**Alanine--glyoxylate aminotransferase 2 homolog 1 mitochondrial (LOC103631778), Zea mays**

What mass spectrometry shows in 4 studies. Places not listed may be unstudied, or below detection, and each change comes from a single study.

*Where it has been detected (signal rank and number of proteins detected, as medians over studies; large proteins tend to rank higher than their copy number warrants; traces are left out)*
- root (Zea mays with Herbaspirillum seropedicae) — #720 of 1000 (1 study)
- root — #2000 of 3700 (2 studies, 640 to 3400)

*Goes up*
- leaves of popcorn maize seedlings of the osmotic-sensitive inbred line 1877-3; PEG osmotic stress vs control in sensitive line: 1.9× (n=3)